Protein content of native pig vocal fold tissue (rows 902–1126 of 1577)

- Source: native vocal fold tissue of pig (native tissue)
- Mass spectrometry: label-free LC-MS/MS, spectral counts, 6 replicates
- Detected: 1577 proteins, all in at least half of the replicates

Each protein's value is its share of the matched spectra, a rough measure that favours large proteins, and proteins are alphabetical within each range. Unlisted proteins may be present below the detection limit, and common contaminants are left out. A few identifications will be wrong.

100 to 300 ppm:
Actin-related protein 2/3 complex subunit 3 (A0A480F2X2); Sidoreflexin (A0A480IUJ2); Protein NipSnap homolog 3A isoform 1 (A0A480TU09); Dynactin subunit 1 (A0A480VTU5); Tubulointerstitial nephritis antigen-like isoform 1 (A0A480Z722); Acyl-CoA synthetase short-chain family member 3, mitochondrial (A0A480ZU66); Bcl-2 Bcl-2 homology region 1-3 domain-containing protein (A0A4X1UDY0); Sorcin (A0A8D0HK48); UBC core domain-containing protein (A0A8D0T025); Thioredoxin-like protein 1 (A0A8D0WC53); F-actin-capping protein subunit beta (A0A8D1KU42); NADH:ubiquinone oxidoreductase subunit V3 (A0A8D1XLB5); Calcium voltage-gated channel auxiliary subunit alpha2delta 1 (A0A8D2C8M4); Aminopeptidase (APN) [A0A1P8VJR2]; CD81 molecule (CD81) [A0A286ZTI5]; Creatine kinase B-type (CKB) [Q29594]; COP9 signalosome subunit 7A (COPS7A) [A0A5G2QKU4]; Ubiquinone biosynthesis monooxygenase COQ6, mitochondrial (COQ6) [A0A4X1TJ42]; Dolichyl-diphosphooligosaccharide--protein glycosyltransferase subunit DAD1 (DAD1) [Q29036]; Trans-1,2-dihydrobenzene-1,2-diol dehydrogenase (DHDH) [Q9TV69]; Delta(3,5)-Delta(2,4)-dienoyl-CoA isomerase, mitochondrial (ECH1) [A0A8D0Q1V6]; G protein subunit beta 1 (GNB1) [A0A8D0HZ76]; Growth factor receptor-bound protein 2 (GRB2) [A0A8D1NZZ8]; H1.10 linker histone (H1-10) [A0A4X1TWR8].
Very-long-chain 3-oxoacyl-CoA reductase (HSD17B12) [A0A4X1SHZ3]; Myopalladin (MYPN) [A0A8D1DV98]; Nucleosome assembly protein 1 like 4 (NAP1L4) [A0A5G2QGC0]; Pyruvate carboxylase (PC) [A0A8W4F6F0]; Phosphorylase b kinase regulatory subunit (PHKA1) [F1RPM0]; Phosphatidylinositol-binding clathrin assembly protein (PICALM) [A0A8D1U3D0]; Pyridoxine-5'-phosphate oxidase (PNPO) [A0A8D0XG56]; Serine/threonine-protein phosphatase 2A 55 kDa regulatory subunit B alpha isoform (PPP2R2A) [Q29090]; Proteasome subunit alpha type (PSMA5) [A0A8D0NTD4]; S100 calcium binding protein A16 (S100A16) [A0A4X1W0M9]; Small COPII coat GTPase SAR1A (SAR1A) [Q52NJ3]; Small COPII coat GTPase SAR1B (SAR1B) [Q5PYH3]; Alpha-1-syntrophin (SNTA1) [A0A8D1HFF0]; Serine/arginine-rich splicing factor 1 (SRSF1) [Q3YLA6].

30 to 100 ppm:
Fibulin-1 (A0A480HZK3); Translocon-associated protein subunit alpha (A0A480J3H0); Adenylate kinase 2, mitochondrial isoform e (A0A480TUL7); Histone H1.3 (A0A480TWI8); Conserved oligomeric Golgi complex subunit 3 (A0A480WHH3); Sorbitol dehydrogenase (A0A480ZCT1); Tropomyosin alpha-4 chain (A0A481CYG3); NADH dehydrogenase [ubiquinone] 1 alpha subcomplex subunit 12 (A0A481D198); Ig-like domain-containing protein (A0A4X1SKL2); Ig-like domain-containing protein (A0A4X1VIX9); Ig-like domain-containing protein (A0A8D0JVP0); RuvB-like helicase (A0A8D0NX06); Telethonin (A0A8D0Q1X4); alcohol dehydrogenase (A0A8D0Q481); L-xylulose reductase (A0A8D0TZF6); 14-3-3 protein epsilon (A0A8D0V0K9); Voltage-dependent L-type calcium channel subunit beta-1 (A0A8D0XHB9); Neprilysin (A0A8D0ZRL2); Ferritin (A0A8D0ZSF0); L-xylulose reductase (A0A8D1BWS0).
PWWP domain-containing protein (A0A8D1C1L5); Methyltransferase type 11 domain-containing protein (A0A8D1GN29); Myomesin 1 (A0A8D1GZ75); Serine/threonine-protein phosphatase (A0A8D1JFD8); Phosphorylase b kinase regulatory subunit (A0A8D1KB39); Adenylosuccinate lyase (A0A8D1VTJ1); Glycerol-3-phosphate dehydrogenase (A0A8D2C969); Ig-like domain-containing protein (A0A8W4FHY5); Complement component C8A (A0SEH1); Acyl-CoA thioesterase 9 (ACOT9) [A0A8W4FG64]; Malonate--CoA ligase ACSF3, mitochondrial (ACSF3) [A0A286ZYB0]; Agrin (AGRN) [A0A8D0VG79]; Adenosylhomocysteinase (AHCY) [Q710C4]; AHNAK nucleoprotein 2 (AHNAK2) [A0A286ZXM0]; Protein AMBP (AMBP) [P04366]; Acidic leucine-rich nuclear phosphoprotein 32 family member (ANP32A) [A0A8D0K0F0]; Apolipoprotein E (APOE) [P18650]; ADP-ribosylation factor 6 (ARF6) [Q007T5]; Rho GTPase activating protein 1 (ARHGAP1) [A0A287AZG0]; PRA1 family protein 3 (ARL6IP5) [Q56P28].
Armadillo repeat containing 10 (ARMC10) [A0A4X1VD05]; Atlastin GTPase 3 (ATL3) [A0A286ZXQ0]; V-type proton ATPase catalytic subunit A (ATP6V1A) [Q29048]; Basal cell adhesion molecule (BCAM) [I3L9I6]; D-beta-hydroxybutyrate dehydrogenase, mitochondrial (BDH1) [A0A8D1QNX0]; Dehydrogenase/reductase SDR family member 6 (BDH2) [A0A8D1NLI5]; eIF5-mimic protein 1 (BZW2) [A0A8D0PSE5]; Complement component C9 (C9) [A0A8D1TYD7]; Caldesmon 1 (CALD1) [A0A8D0S0Y4]; Adenylyl cyclase-associated protein (CAP2) [A0A4X1VN46]; F-actin-capping protein subunit alpha-1 (CAPZA1) [A0PFK5]; Caveolae associated protein 2 (CAVIN2) [A0A4X1SGA2]; T-complex protein 1 subunit theta (CCT8) [A0ABB5UQR5]; CD44 antigen (CD44) [A0A8D1U735]; CD59 glycoprotein (CD59) [O62680]; Collagen alpha-1(XXI) chain (COL21A1) [A0A5G2RDN7]; COP9 signalosome complex subunit 4 (COPS4) [A7Y521]; Ubiquinone biosynthesis O-methyltransferase, mitochondrial (COQ3) [A0A8D1H6H0]; Cytochrome c oxidase subunit (COX6A2) [A0A8D0PWV3]; Cellular retinoic acid binding protein 1 (CRABP1) [A0A4X1USY8].
Cystatin C (CST3) [A0A8D1FEU4]; Cystatin-B (CSTB) [Q29290]; Catenin delta 1 (CTNND1) [A0A5G2QJC4]; Protein CutA (CUTA) [A0A8D0JKC2]; Cytoplasmic FMR1-interacting protein (CYFIP1) [A0ABB5UNY9]; D-2-hydroxyglutarate dehydrogenase, mitochondrial (D2HGDH) [A0A8D0W726]; m7GpppX diphosphatase (DCPS) [Q8MIZ3]; Dehydrogenase/reductase 7 (DHRS7) [A0A8D0SZ12]; Cadherin domain-containing protein (DSG3) [A0A4X1VL50]; Dynein light chain (DYNLL2) [A0A4X1SKB8]; Dysferlin (DYSF) [A0A4X1W8N8]; Eukaryotic translation initiation factor 3 subunit E (EIF3E) [A0A8D0PRP9]; Eukaryotic translation initiation factor 4 gamma 2 (EIF4G2) [A0A8D1ZNP1]; Eukaryotic translation initiation factor 5 (EIF5) [A0A287A7Q7]; Eukaryotic translation initiation factor 6 (EIF6) [A0A8D0PGD1]; Bifunctional glutamate/proline--tRNA ligase (EPRS1) [A0A8D1MZQ5]; Erlin (ERLIN2) [A0A5G2QQ72]; ERO1-like protein alpha (ERO1A) [B6CVD7]; Extended synaptotagmin-2 (ESYT2) [A0A8D1GIE0]; Coagulation factor XIII A chain (F13A1) [A0A8D0SF31].
Fatty acid binding protein 5 (FABP5) [A0A286ZZ87]; Phenylalanine--tRNA ligase beta subunit (FARSB) [A0A8D0NF34]; Fructose-1,6-bisphosphatase 1 (FBP1) [P00636]; FERM domain containing kindlin 2 (FERMT2) [A0A8D0MDH7]; Rab GDP dissociation inhibitor (GDI1) [A0A287BJD1]; Beta-galactosidase (GLB1) [A0A8D0R4R7]; Golgi-associated plant pathogenesis-related protein 1 (GLIPR2) [A0A5G2QSD6]; Guanine nucleotide-binding protein G(q) subunit alpha (GNAQ) [Q2PKF4]; Golgi phosphoprotein 3 (GOLPH3) [M3V855]; Glutathione reductase (GSR) [A0A8D1Q9F8]; Histone H2A (H2AZ1) [A0A8D0WBZ5]; Histidine--tRNA ligase, cytoplasmic (HARS1) [A0A8D1BH34]; Vigilin (HDLBP) [A0A8D1MMV1]; Heterogeneous nuclear ribonucleoprotein U-like protein 2 (HNRNPUL2) [A0A8D1XHF0]; IgG heavy chian constant region (IGHG5-1) [K7ZPU8]; Kinectin 1 (KTN1) [A0A4X1W7P8]; Basement membrane-specific heparan sulfate proteoglycan core protein (LAMA1) [A0A8D0NM36]; Laminin subunit alpha-3 (LAMA3) [F1SBB3]; Legumain (LGMN) [A0A8W4FL93]; Lectin, mannose binding 2 (LMAN2) [A0A4X1SEW5].
glutathione transferase (LOC100510917) [A0A8D1F3G5]; Guanylate binding protein 1, interferon-inducible (LOC100523492) [A0A8D0VVA6]; Thymopoietin (LOC100622780) [A0A8D1VF31]; Eukaryotic translation initiation factor 2 subunit 3 (LOC100624149) [A0A8D0IYK2]; Amine oxidase (LOC110256000) [A0A5G2RD43]; Latent-transforming growth factor beta-binding protein 2 (LTBP2) [A0A8D1FDD5]; Acyl-protein thioesterase 1 (LYPLA1) [A0A5G2QNM9]; Mesencephalic astrocyte derived neurotrophic factor (MANF) [A0A8D1BEY5]; Mitogen-activated protein kinase (MAPK1) [A0A8D1XIZ3]; S-adenosylmethionine synthase (MAT2A) [A0A4X1W070]; Malic enzyme (ME3) [A0A4X1U545]; Maltase-glucoamylase (MGAM) [A0A8D1KLS6]; Mitochondrial pyruvate carrier (MPC2) [A0A8D0Z006]; Mannose-6-phosphate isomerase (MPI) [A0A8D0LY47]; Nascent polypeptide associated complex subunit alpha (NACA) [A0A5G2R5U8]; NAD(P)H-hydrate epimerase (NAXE) [Q0PIT9]; NADH dehydrogenase [ubiquinone] 1 beta subcomplex subunit 7 (NDUFB7) [F1SCH1]; NADH dehydrogenase [ubiquinone] 1 subunit C2 (NDUFC2) [A0A4X1UCN9]; Nucleobindin-1 (NUCB1) [A0A8D0R5B8]; Serine/threonine-protein kinase OSR1 (OXSR1) [Q863I2].
Programmed cell death protein 4 (PDCD4) [A0A8D1AM09]; 6-phosphogluconolactonase (PGLS) [A0A286ZS31]; Phosphoacetylglucosamine mutase (PGM3) [F1RQM2]; 14 kDa phosphohistidine phosphatase (PHPT1) [P59083]; Plakophilin-1 (PKP1) [A0A8D0MVV2]; inorganic diphosphatase (PPA1) [A0A8D0Y4W2]; cAMP-dependent protein kinase type II-alpha regulatory subunit (PRKAR2A) [P05207]; Protein kinase cAMP-dependent type II regulatory subunit beta (PRKAR2B) [A0A286ZNQ7]; Proteasome subunit alpha type (PSMA4) [A0A8D0PTE0]; Proteasome subunit alpha type (PSMA8) [A0A4X1VLE1]; Proteasome subunit beta (PSMB2) [A0A8D1MNS8]; 26S proteasome regulatory subunit 7 (PSMC2) [A0A8D0VT21]; Proteasome 26S subunit, ATPase 6 (PSMC6) [A0A4X1WD64]; 26S proteasome non-ATPase regulatory subunit 11 (PSMD11) [F1RKW8]; 26S proteasome non-ATPase regulatory subunit 3 (PSMD3) [A0A4X1UF06]; Prostacyclin synthase (PTGIS) [A0A8D0ZAZ2]; Alpha-1,4 glucan phosphorylase (PYGB) [A0A5G2QWP3]; Alpha-1,4 glucan phosphorylase (PYGM) [A0A8D0PMJ3]; Glutamine--tRNA ligase (QARS1) [A0A8D1LML5]; Ras-related protein Rab-14 (RAB14) [Q52NJ6].
small monomeric GTPase (RAB27B) [A0A4X1UFY8]; small monomeric GTPase (RAB5C) [A0A8D0Y3M6]; UV excision repair protein RAD23 (RAD23A) [A0A8D1UIX5]; RNA binding motif protein X-linked (RBMX) [A0A8D0IJH0]; Large ribosomal subunit protein eL27 (RPL27) [A1XQU5]; Large ribosomal subunit protein eL28 (RPL28) [A0A8D1T3W5]; Large ribosomal subunit protein eL34 (RPL34) [Q29223]; Large ribosomal subunit protein uL29 (RPL35) [Q29361]; Small ribosomal subunit protein uS12 (RPS23) [Q6SA96]; Small ribosomal subunit protein eS26 (RPS26) [P49171]; RNA-splicing ligase RtcB homolog (RTCB) [Q19PY3]; Sec1 family domain-containing protein 1 (SCFD1) [A0A8D1JFD4]; Signal peptidase complex catalytic subunit SEC11 (SEC11C) [A0A4X1TPZ8]; Protein SEC13 homolog (SEC13) [A0A8W4FIU8]; Vesicle-trafficking protein SEC22b (SEC22B) [A0A4X1SNN1]; Protein transport protein SEC23 (SEC23A) [A0A4X1TF27]; Protein transport protein SEC23 (SEC23B) [F1SBH2]; Protein transport protein Sec31A (SEC31A) [A0A4X1TIM3]; SEC61 translocon subunit alpha 1 (SEC61A1) [A0A8D1B577]; Serpin family F member 2 (SERPINF2) [A0A8D1LF11].
SET nuclear proto-onco (SET) [F1RR69]; MHC class II histocompatibility antigen SLA-DRB1 (SLA-DRB1) [A0A287BF11]; Solute carrier family 25 member 13 (SLC25A13) [A0A287B665]; ADP/ATP translocase 3 (SLC25A6) [Q6QRN9]; Acid sphingomyelinase-like phosphodiesterase (SMPDL3B) [F1STN0]; Signal peptidase complex subunit 3 (SPCS3) [A0A8D0M7I4]; Signal recognition particle subunit SRP72 (SRP72) [F1RTV6]; Signal recognition particle receptor subunit beta (SRPRB) [A0A4X1TV68]; Soluble scavenger receptor cysteine-rich domain-containing protein SSC5D (SSC5D) [A0A287BCA4]; Translocon-associated protein subunit delta (SSR4) [A0A8D1G4K6]; START domain-containing protein 10 (STARD10) [A0A287A5S1]; Signal transducer and activator of transcription 1 (STAT1) [Q764M5]; Stomatin-like protein 2, mitochondrial (STOML2) [A0A8D1LTP0]; Dolichyl-diphosphooligosaccharide--protein glycosyltransferase subunit STT3A (STT3A) [A0A286ZVL5]; Synaptopodin (SYNPO) [A0A286ZLL9]; Epithelial cell adhesion molecule (TACSTD1) [Q75QW1]; Tumor-associated calcium signal transducer 2 (TACSTD2) [F1S7A4]; Transmembrane 9 superfamily member (TM9SF2) [A0A8D1CSQ8]; Transmembrane protein 109 (TMEM109) [A0A8D1B3A9]; Nucleoprotein TPR (TPR) [A0A8D1MT67].
Translationally-controlled tumor protein (TPT1) [P61288]; Tubulin, beta 2B class IIb (TUBB2B) [A0A287AZ37]; NEDD8-conjugating enzyme UBC12 (UBE2M) [A0A287BNE4]; Ubiquitin conjugating enzyme E2 V1 (UBE2V1) [A0A4X1ULN2]; Cytochrome b-c1 complex subunit 7 (UQCRB) [A0A4X1U2M7]; Vesicle-associated membrane protein-associated protein B (VAPB) [A5GFS8]; Y-box binding protein 3 (YBX3) [A0A4X1V4G3].